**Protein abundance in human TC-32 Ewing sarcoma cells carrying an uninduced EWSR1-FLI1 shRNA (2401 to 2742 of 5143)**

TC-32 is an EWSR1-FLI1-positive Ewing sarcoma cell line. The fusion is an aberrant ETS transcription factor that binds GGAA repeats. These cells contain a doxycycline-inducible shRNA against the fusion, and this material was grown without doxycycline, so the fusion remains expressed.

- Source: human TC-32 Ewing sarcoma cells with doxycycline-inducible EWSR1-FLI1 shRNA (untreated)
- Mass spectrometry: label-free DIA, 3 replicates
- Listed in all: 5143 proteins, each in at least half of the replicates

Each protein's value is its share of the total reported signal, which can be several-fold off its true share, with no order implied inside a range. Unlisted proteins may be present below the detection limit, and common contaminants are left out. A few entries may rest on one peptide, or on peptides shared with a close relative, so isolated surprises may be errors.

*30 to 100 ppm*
- AARS2 Alanine--tRNA ligase, mitochondrial [Q5JTZ9]
- AARSD1 Alanyl-tRNA editing protein Aarsd1 [Q9BTE6]
- ACADSB Short/branched chain specific acyl-CoA dehydrogenase, mitochondrial [P45954]
- ACTR10 Actin-related protein 10 [Q9NZ32]
- ADCK2 Uncharacterized aarF domain-containing protein kinase 2 [Q7Z695]
- ADNP Activity-dependent neuroprotector homeobox protein [Q9H2P0]
- ADPRS ADP-ribosylhydrolase ARH3 [Q9NX46]
- AHCTF1 Protein ELYS [Q8WYP5]
- AKAP8L A-kinase anchor protein 8-like [Q9ULX6]
- ANAPC4 Anaphase-promoting complex subunit 4 [Q9UJX5]
- ANKLE2 Ankyrin repeat and LEM domain-containing protein 2 [Q86XL3]
- ANKRD11 Ankyrin repeat domain-containing protein 11 [Q6UB99]
- ANO6 Anoctamin-6 [Q4KMQ2]
- ANTXR1 Anthrax toxin receptor 1 [Q9H6X2]
- AP2S1 AP-2 complex subunit sigma [P53680]
- ARHGAP35 Rho GTPase-activating protein 35 [Q9NRY4]
- ARHGDIB Rho GDP-dissociation inhibitor 2 [P52566]
- ARL6IP1 ADP-ribosylation factor-like protein 6-interacting protein 1 [Q15041]
- ARL6IP4 ADP-ribosylation factor-like protein 6-interacting protein 4 [Q66PJ3]
- ARL8A ADP-ribosylation factor-like protein 8A [Q96BM9]
- ARL8B ADP-ribosylation factor-like protein 8B [Q9NVJ2]
- ARMC1 Armadillo repeat-containing protein 1 [Q9NVT9]
- ARMC6 Armadillo repeat-containing protein 6 [Q6NXE6]
- ARMT1 Damage-control phosphatase ARMT1 [Q9H993]
- ARPP19 cAMP-regulated phosphoprotein 19 [P56211]
- ASAH1 Acid ceramidase [Q13510]
- ASAP1 Arf-GAP with SH3 domain, ANK repeat and PH domain-containing protein 1 [Q9ULH1]
- ASMTL Probable bifunctional dTTP/UTP pyrophosphatase/methyltransferase protein [O95671]
- ATG4B Cysteine protease ATG4B [Q9Y4P1]
- BCL2L13 Bcl-2-like protein 13 [Q9BXK5]
- BDH1 D-beta-hydroxybutyrate dehydrogenase, mitochondrial [Q02338]
- BMS1 Ribosome biogenesis protein BMS1 homolog [Q14692]
- BPNT2 Golgi-resident adenosine 3',5'-bisphosphate 3'-phosphatase [Q9NX62]
- C11orf98 Uncharacterized protein C11orf98 [E9PRG8]
- C8orf33 UPF0488 protein C8orf33 [Q9H7E9]
- CAB39 Calcium-binding protein 39 [Q9Y376]
- CBR4 3-oxoacyl-[acyl-carrier-protein] reductase [Q8N4T8]
- CCDC124 Coiled-coil domain-containing protein 124 [Q96CT7]
- CDK2 Cyclin-dependent kinase 2 [P24941]
- CDK5 Cyclin-dependent kinase 5 [Q00535]
- CDS2 Phosphatidate cytidylyltransferase 2 [O95674]
- CECR2 Chromatin remodeling regulator CECR2 [Q9BXF3]
- CEP290 Centrosomal protein of 290 kDa [O15078]
- CGNL1 Cingulin-like protein 1 [Q0VF96]
- CHMP2A Charged multivesicular body protein 2a [O43633]
- CIT Citron Rho-interacting kinase [O14578]
- CKAP2 Cytoskeleton-associated protein 2 [Q8WWK9]
- CLCC1 Chloride channel CLIC-like protein 1 [Q96S66]
- CNOT3 CCR4-NOT transcription complex subunit 3 [O75175]
- CNPY2 Protein canopy homolog 2 [Q9Y2B0]
- COG7 Conserved oligomeric Golgi complex subunit 7 [P83436]
- COPS7B COP9 signalosome complex subunit 7b [Q9H9Q2]
- CPNE4 Copine-4 [Q96A23]
- CPOX Oxygen-dependent coproporphyrinogen-III oxidase, mitochondrial [P36551]
- CTSA Lysosomal protective protein [P10619]
- CUEDC2 CUE domain-containing protein 2 [Q9H467]
- CUL4B Cullin-4B [Q13620]
- CWC27 Spliceosome-associated protein CWC27 homolog [Q6UX04]
- CYB5A Cytochrome b5 [P00167]
- DDI2 Protein DDI1 homolog 2 [Q5TDH0]
- DECR2 Peroxisomal 2,4-dienoyl-CoA reductase [(3E)-enoyl-CoA-producing] [Q9NUI1]
- DERA Deoxyribose-phosphate aldolase [Q9Y315]
- DERL2 Derlin-2 [Q9GZP9]
- DHFR Dihydrofolate reductase [P00374]
- DHX38 Pre-mRNA-splicing factor ATP-dependent RNA helicase PRP16 [Q92620]
- DIS3L2 DIS3-like exonuclease 2 [Q8IYB7]
- DNTTIP2 Deoxynucleotidyltransferase terminal-interacting protein 2 [Q5QJE6]
- DOCK7 Dedicator of cytokinesis protein 7 [Q96N67]
- DPP7 Dipeptidyl peptidase 2 [Q9UHL4]
- EDC3 Enhancer of mRNA-decapping protein 3 [Q96F86]
- EFHD2 EF-hand domain-containing protein D2 [Q96C19]
- EIF3C Eukaryotic translation initiation factor 3 subunit C [Q99613]
- ELOVL5 Very long chain fatty acid elongase 5 [Q9NYP7]
- ENG Endoglin [P17813]
- ENPEP Glutamyl aminopeptidase [Q07075]
- EPM2AIP1 EPM2A-interacting protein 1 [Q7L775]
- EPS15L1 Epidermal growth factor receptor substrate 15-like 1 [Q9UBC2]
- ERBIN Erbin [Q96RT1]
- ERI1 3'-5' exoribonuclease 1 [Q8IV48]
- ESCO1 N-acetyltransferase ESCO1 [Q5FWF5]
- EXOC6B Exocyst complex component 6B [Q9Y2D4]
- FAM162A Protein FAM162A [Q96A26]
- FAM20B Glycosaminoglycan xylosylkinase [O75063]
- FARP1 FERM, ARHGEF and pleckstrin domain-containing protein 1 [Q9Y4F1]
- FKBP15 FK506-binding protein 15 [Q5T1M5]
- FNDC3A Fibronectin type-III domain-containing protein 3A [Q9Y2H6]
- GADD45GIP1 Large ribosomal subunit protein mL64 [Q8TAE8]
- GAK Cyclin-G-associated kinase [O14976]
- GALE UDP-glucose 4-epimerase [Q14376]
- GAR1 H/ACA ribonucleoprotein complex subunit 1 [Q9NY12]
- GCLC Glutamate--cysteine ligase catalytic subunit [P48506]
- GIMAP4 GTPase IMAP family member 4 [Q9NUV9]
- GJA1 Gap junction alpha-1 protein [P17302]
- GNL2 Nucleolar GTP-binding protein 2 [Q13823]
- GNPDA1 Glucosamine-6-phosphate deaminase 1 [P46926]
- GNPNAT1 Glucosamine 6-phosphate N-acetyltransferase [Q96EK6]
- GPAM Glycerol-3-phosphate acyltransferase 1, mitochondrial [Q9HCL2]
- GPKOW G-patch domain and KOW motifs-containing protein [Q92917]
- GRB2 Growth factor receptor-bound protein 2 [P62993]
- GRPEL1 GrpE protein homolog 1, mitochondrial [Q9HAV7]
- GSTK1 Glutathione S-transferase kappa 1 [Q9Y2Q3]
- HGH1 Protein HGH1 homolog [Q9BTY7]
- HIBADH 3-hydroxyisobutyrate dehydrogenase, mitochondrial [P31937]
- HINT1 Adenosine 5'-monophosphoramidase HINT1 [P49773]
- HMCN1 Hemicentin-1 [Q96RW7]
- HSPA1L Heat shock 70 kDa protein 1-like [P34931]
- HSPG2 Basement membrane-specific heparan sulfate proteoglycan core protein [P98160]
- IL1RAP Interleukin-1 receptor accessory protein [Q9NPH3]
- INPPL1 Phosphatidylinositol 3,4,5-trisphosphate 5-phosphatase 2 [O15357]
- INTS1 Integrator complex subunit 1 [Q8N201]
- INTS3 Integrator complex subunit 3 [Q68E01]
- INTS7 Integrator complex subunit 7 [Q9NVH2]
- INTS9 Integrator complex subunit 9 [Q9NV88]
- IPO13 Importin-13 [O94829]
- IQGAP3 Ras GTPase-activating-like protein IQGAP3 [Q86VI3]
- IRF2BPL Probable E3 ubiquitin-protein ligase IRF2BPL [Q9H1B7]
- ISOC2 Isochorismatase domain-containing protein 2 [Q96AB3]
- IST1 IST1 homolog [P53990]
- ITPR1 Inositol 1,4,5-trisphosphate-gated calcium channel ITPR1 [Q14643]
- ITPR3 Inositol 1,4,5-trisphosphate-gated calcium channel ITPR3 [Q14573]
- KIF14 Kinesin-like protein KIF14 [Q15058]
- KIF15 Kinesin-like protein KIF15 [Q9NS87]
- KIF21A Kinesin-like protein KIF21A [Q7Z4S6]
- KIF22 Kinesin-like protein KIF22 [Q14807]
- KIF3A Kinesin-like protein KIF3A [Q9Y496]
- LANCL2 LanC-like protein 2 [Q9NS86]
- LGALS3 Galectin-3 [P17931]
- LGALS9 Galectin-9 [O00182]
- LNPEP Leucyl-cystinyl aminopeptidase [Q9UIQ6]
- LPCAT1 Lysophosphatidylcholine acyltransferase 1 [Q8NF37]
- LYPLAL1 Lysophospholipase-like protein 1 [Q5VWZ2]
- LZIC Protein LZIC [Q8WZA0]
- MACROH2A2 Core histone macro-H2A.2 [Q9P0M6]
- MAP2 Microtubule-associated protein 2 [P11137]
- MAPK14 Mitogen-activated protein kinase 14 [Q16539]
- MAPK3 Mitogen-activated protein kinase 3 [P27361]
- MCCC2 Methylcrotonoyl-CoA carboxylase beta chain, mitochondrial [Q9HCC0]
- METTL3 N(6)-adenosine-methyltransferase catalytic subunit METTL3 [Q86U44]
- MIA2 Melanoma inhibitory activity protein 2 [Q96PC5]
- MIF4GD MIF4G domain-containing protein [A9UHW6]
- MLH1 DNA mismatch repair protein Mlh1 [P40692]
- MMAB Corrinoid adenosyltransferase MMAB [Q96EY8]
- MOB4 MOB-like protein phocein [Q9Y3A3]
- MPST 3-mercaptopyruvate sulfurtransferase [P25325]
- MRM1 rRNA methyltransferase 1, mitochondrial [Q6IN84]
- MRPL10 Large ribosomal subunit protein uL10m [Q7Z7H8]
- MRPL12 Large ribosomal subunit protein bL12m [P52815]
- MRPL14 Large ribosomal subunit protein uL14m [Q6P1L8]
- MRPL17 Large ribosomal subunit protein bL17m [Q9NRX2]
- MRPL28 Large ribosomal subunit protein bL28m [Q13084]
- MRPL47 Large ribosomal subunit protein uL29m [Q9HD33]
- MRPL49 Large ribosomal subunit protein mL49 [Q13405]
- MRPS28 Small ribosomal subunit protein bS1m [Q9Y2Q9]
- MRPS30 Large ribosomal subunit protein mL65 [Q9NP92]
- MRPS35 Small ribosomal subunit protein mS35 [P82673]
- MTR Methionine synthase [Q99707]
- MTX2 Metaxin-2 [O75431]
- MYL1 Myosin light chain 1/3, skeletal muscle isoform [P05976]
- MYO1B Unconventional myosin-Ib [O43795]
- NADK2 NAD kinase 2, mitochondrial [Q4G0N4]
- NCDN Neurochondrin [Q9UBB6]
- NCK1 SH2/SH3 adapter protein NCK1 [P16333]
- NDUFA7 NADH dehydrogenase [ubiquinone] 1 alpha subcomplex subunit 7 [O95182]
- NDUFB8 NADH dehydrogenase [ubiquinone] 1 beta subcomplex subunit 8, mitochondrial [O95169]
- NDUFS7 NADH dehydrogenase [ubiquinone] iron-sulfur protein 7, mitochondrial [O75251]
- NECAP2 Adaptin ear-binding coat-associated protein 2 [Q9NVZ3]
- NECTIN2 Nectin-2 [Q92692]
- NEDD1 Protein NEDD1 [Q8NHV4]
- NELFA Negative elongation factor A [Q9H3P2]
- NELFCD Negative elongation factor C/D [Q8IXH7]
- NIP7 60S ribosome subunit biogenesis protein NIP7 homolog [Q9Y221]
- NME3 Nucleoside diphosphate kinase 3 [Q13232]
- NOL9 Polynucleotide 5'-hydroxyl-kinase NOL9 [Q5SY16]
- NPC2 NPC intracellular cholesterol transporter 2 [P61916]
- NT5C2 Cytosolic purine 5'-nucleotidase [P49902]
- NUP188 Nucleoporin NUP188 [Q5SRE5]
- NUP210 Nuclear pore membrane glycoprotein 210 [Q8TEM1]
- NUP85 Nuclear pore complex protein Nup85 [Q9BW27]
- OSBPL3 Oxysterol-binding protein-related protein 3 [Q9H4L5]
- OXA1L Mitochondrial inner membrane protein OXA1L [Q15070]
- OXNAD1 Oxidoreductase NAD-binding domain-containing protein 1 [Q96HP4]
- PACS1 Phosphofurin acidic cluster sorting protein 1 [Q6VY07]
- PANK4 4'-phosphopantetheine phosphatase [Q9NVE7]
- PARP14 Protein mono-ADP-ribosyltransferase PARP14 [Q460N5]
- PATJ InaD-like protein [Q8NI35]
- PBRM1 Protein polybromo-1 [Q86U86]
- PCCA Propionyl-CoA carboxylase alpha chain, mitochondrial [P05165]
- PCNT Pericentrin [O95613]
- PCYT2 Ethanolamine-phosphate cytidylyltransferase [Q99447]
- PDPR Pyruvate dehydrogenase phosphatase regulatory subunit, mitochondrial [Q8NCN5]
- PFDN2 Prefoldin subunit 2 [Q9UHV9]
- PGM2L1 Glucose 1,6-bisphosphate synthase [Q6PCE3]
- PIBF1 Progesterone-induced-blocking factor 1 [Q8WXW3]
- PICALM Phosphatidylinositol-binding clathrin assembly protein [Q13492]
- PIK3C2A Phosphatidylinositol 4-phosphate 3-kinase C2 domain-containing subunit alpha [O00443]
- PIR Pirin [O00625]
- PKN1 Serine/threonine-protein kinase N1 [Q16512]
- PLS1 Plastin-1 [Q14651]
- PMM2 Phosphomannomutase 2 [O15305]
- PNMA2 Paraneoplastic antigen Ma2 [Q9UL42]
- PNO1 RNA-binding protein PNO1 [Q9NRX1]
- PNPO Pyridoxine-5'-phosphate oxidase [Q9NVS9]
- POLA1 DNA polymerase alpha catalytic subunit [P09884]
- POLR2C DNA-directed RNA polymerase II subunit RPB3 [P19387]
- POLR2H DNA-directed RNA polymerases I, II, and III subunit RPABC3 [P52434]
- PON2 Serum paraoxonase/arylesterase 2 [Q15165]
- PPP1R10 Serine/threonine-protein phosphatase 1 regulatory subunit 10 [Q96QC0]
- PPP1R14B Protein phosphatase 1 regulatory subunit 14B [Q96C90]
- PPP2R5E Serine/threonine-protein phosphatase 2A 56 kDa regulatory subunit epsilon isoform [Q16537]
- PPP3R1 Calcineurin subunit B type 1 [P63098]
- PPP4R1 Serine/threonine-protein phosphatase 4 regulatory subunit 1 [Q8TF05]
- PPP6R1 Serine/threonine-protein phosphatase 6 regulatory subunit 1 [Q9UPN7]
- PRKAG1 5'-AMP-activated protein kinase subunit gamma-1 [P54619]
- PSMD9 26S proteasome non-ATPase regulatory subunit 9 [O00233]
- PTBP3 Polypyrimidine tract-binding protein 3 [O95758]
- PWP2 Periodic tryptophan protein 2 homolog [Q15269]
- RAB5B Ras-related protein Rab-5B [P61020]
- RABEPK Rab9 effector protein with kelch motifs [Q7Z6M1]
- RABGGTA Geranylgeranyl transferase type-2 subunit alpha [Q92696]
- RACGAP1 Rac GTPase-activating protein 1 [Q9H0H5]
- RAD21 Double-strand-break repair protein rad21 homolog [O60216]
- RAP1A Ras-related protein Rap-1A [P62834]
- RAP2B Ras-related protein Rap-2b [P61225]
- RBM12B RNA-binding protein 12B [Q8IXT5]
- RBM15 RNA-binding protein 15 [Q96T37]
- RBM17 Splicing factor 45 [Q96I25]
- RBM22 Pre-mRNA-splicing factor RBM22 [Q9NW64]
- RBM27 RNA-binding protein 27 [Q9P2N5]
- RBM5 RNA-binding protein 5 [P52756]
- REPS1 RalBP1-associated Eps domain-containing protein 1 [Q96D71]
- RFC1 Replication factor C subunit 1 [P35251]
- RHOB Rho-related GTP-binding protein RhoB [P62745]
- RIC1 Guanine nucleotide exchange factor subunit RIC1 [Q4ADV7]
- RLIG1 RNA ligase 1 [Q8N999]
- RNMT mRNA cap guanine-N(7) methyltransferase [O43148]
- RPL37 Large ribosomal subunit protein eL37 [P61927]
- RTCA RNA 3'-terminal phosphate cyclase [O00442]
- RTF2 Replication termination factor 2 [Q9BY42]
- RTN1 Reticulon-1 [Q16799]
- SDF4 45 kDa calcium-binding protein [Q9BRK5]
- SETD3 Actin-histidine N-methyltransferase [Q86TU7]
- SGPL1 Sphingosine-1-phosphate lyase 1 [O95470]
- SH3GLB1 Endophilin-B1 [Q9Y371]
- SH3PXD2A SH3 and PX domain-containing protein 2A [Q5TCZ1]
- SHOC2 Leucine-rich repeat protein SHOC-2 [Q9UQ13]
- SIPA1 Signal-induced proliferation-associated protein 1 [Q96FS4]
- SIPA1L1 Signal-induced proliferation-associated 1-like protein 1 [O43166]
- SLC25A12 Electrogenic aspartate/glutamate antiporter SLC25A12, mitochondrial [O75746]
- SLC27A4 Long-chain fatty acid transport protein 4 [Q6P1M0]
- SLC30A1 Proton-coupled zinc antiporter SLC30A1 [Q9Y6M5]
- SLC4A1AP Kanadaptin [Q9BWU0]
- SLC7A11 Cystine/glutamate transporter [Q9UPY5]
- SMARCA1 SWI/SNF-related matrix-associated actin-dependent regulator of chromatin subfamily A member 1 [P28370]
- SMARCB1 SWI/SNF-related matrix-associated actin-dependent regulator of chromatin subfamily B member 1 [Q12824]
- SMARCC2 SWI/SNF complex subunit SMARCC2 [Q8TAQ2]
- SMARCE1 SWI/SNF-related matrix-associated actin-dependent regulator of chromatin subfamily E member 1 [Q969G3]
- SNRPC U1 small nuclear ribonucleoprotein C [P09234]
- SORBS3 Vinexin [O60504]
- SORL1 Sortilin-related receptor [Q92673]
- SQLE Squalene monooxygenase [Q14534]
- STAMBP STAM-binding protein [O95630]
- STK11IP Serine/threonine-protein kinase 11-interacting protein [Q8N1F8]
- STK24 Serine/threonine-protein kinase 24 [Q9Y6E0]
- STK3 Serine/threonine-protein kinase 3 [Q13188]
- STX6 Syntaxin-6 [O43752]
- SUMF2 Inactive C-alpha-formylglycine-generating enzyme 2 [Q8NBJ7]
- SYAP1 Synapse-associated protein 1 [Q96A49]
- SYNJ2BP Synaptojanin-2-binding protein [P57105]
- TACO1 Translational activator of cytochrome c oxidase 1 [Q9BSH4]
- TAP2 Antigen peptide transporter 2 [Q03519]
- TBC1D4 TBC1 domain family member 4 [O60343]
- TBCC Tubulin-specific chaperone C [Q15814]
- TCAF1 TRPM8 channel-associated factor 1 [Q9Y4C2]
- TEX264 Testis-expressed protein 264 [Q9Y6I9]
- THOC1 THO complex subunit 1 [Q96FV9]
- THOC3 THO complex subunit 3 [Q96J01]
- THOC6 THO complex subunit 6 [Q86W42]
- TKFC Triokinase/FMN cyclase [Q3LXA3]
- TMEM126A Transmembrane protein 126A [Q9H061]
- TMEM205 Transmembrane protein 205 [Q6UW68]
- TMEM97 Sigma intracellular receptor 2 [Q5BJF2]
- TMTC3 Protein O-mannosyl-transferase TMTC3 [Q6ZXV5]
- TNRC6A Trinucleotide repeat-containing gene 6A protein [Q8NDV7]
- TOR1AIP2 Torsin-1A-interacting protein 2 [Q8NFQ8]
- TRIM33 E3 ubiquitin-protein ligase TRIM33 [Q9UPN9]
- TRIP11 Thyroid receptor-interacting protein 11 [Q15643]
- TRMT1 tRNA (guanine(26)-N(2))-dimethyltransferase [Q9NXH9]
- TRMT6 tRNA (adenine(58)-N(1))-methyltransferase non-catalytic subunit TRM6 [Q9UJA5]
- TSC2 Tuberin [P49815]
- TUBB4A Tubulin beta-4A chain [P04350]
- TUBGCP2 Gamma-tubulin complex component 2 [Q9BSJ2]
- UBE2S Ubiquitin-conjugating enzyme E2 S [Q16763]
- UBE4A Ubiquitin conjugation factor E4 A [Q14139]
- UBLCP1 Ubiquitin-like domain-containing CTD phosphatase 1 [Q8WVY7]
- UBQLN2 Ubiquilin-2 [Q9UHD9]
- UBR7 Putative E3 ubiquitin-protein ligase UBR7 [Q8N806]
- UQCRQ Cytochrome b-c1 complex subunit 8 [O14949]
- USP4 Ubiquitin carboxyl-terminal hydrolase 4 [Q13107]
- UTP4 U3 small nucleolar RNA-associated protein 4 homolog [Q969X6]
- VAMP3 Vesicle-associated membrane protein 3 [Q15836]
- VPS16 Vacuolar protein sorting-associated protein 16 homolog [Q9H269]
- WDR26 WD repeat-containing protein 26 [Q9H7D7]
- WDR3 WD repeat-containing protein 3 [Q9UNX4]
- WDR46 WD repeat-containing protein 46 [O15213]
- WDR70 WD repeat-containing protein 70 [Q9NW82]
- WDR74 WD repeat-containing protein 74 [Q6RFH5]
- XAB2 Pre-mRNA-splicing factor SYF1 [Q9HCS7]
- ZNF766 Zinc finger protein 766 [Q5HY98]

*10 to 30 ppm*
- AP3S1 AP-3 complex subunit sigma-1 [Q92572]
- ARL1 ADP-ribosylation factor-like protein 1 [P40616]
- CCND1 G1/S-specific cyclin-D1 [P24385]
- CD59 CD59 glycoprotein [P13987]
- CGN Cingulin [Q9P2M7]
- CTBP2 C-terminal-binding protein 2 [P56545]
- CTNNBL1 Beta-catenin-like protein 1 [Q8WYA6]
- EIF2B2 Translation initiation factor eIF2B subunit beta [P49770]
- EXOC6 Exocyst complex component 6 [Q8TAG9]
- GBP5 Guanylate-binding protein 5 [Q96PP8]
- GGA2 ADP-ribosylation factor-binding protein GGA2 [Q9UJY4]
- LAMP2 Lysosome-associated membrane glycoprotein 2 [P13473]
- LARP4B La-related protein 4B [Q92615]
- LONP2 Lon protease homolog 2, peroxisomal [Q86WA8]
- LYPLA2 Acyl-protein thioesterase 2 [O95372]
- MYO5A Unconventional myosin-Va [Q9Y4I1]
- NBN Nibrin [O60934]
- NCOA5 Nuclear receptor coactivator 5 [Q9HCD5]
- NOC4L Nucleolar complex protein 4 homolog [Q9BVI4]
- OXR1 Oxidation resistance protein 1 [Q8N573]
- PELO Protein pelota homolog [Q9BRX2]
- PIN4 Peptidyl-prolyl cis-trans isomerase NIMA-interacting 4 [Q9Y237]
- POLA2 DNA polymerase alpha subunit B [Q14181]
- PSMB8 Proteasome subunit beta type-8 [P28062]
- RBBP6 E3 ubiquitin-protein ligase RBBP6 [Q7Z6E9]
- RER1 Protein RER1 [O15258]
- SLTM SAFB-like transcription modulator [Q9NWH9]
- SPCS3 Signal peptidase complex subunit 3 [P61009]
- STXBP3 Syntaxin-binding protein 3 [O00186]
- TMX4 Thioredoxin-related transmembrane protein 4 [Q9H1E5]
- TOMM5 Mitochondrial import receptor subunit TOM5 homolog [Q8N4H5]
- TTC1 Tetratricopeptide repeat protein 1 [Q99614]
- UBA5 Ubiquitin-like modifier-activating enzyme 5 [Q9GZZ9]
- WDR11 WD repeat-containing protein 11 [Q9BZH6]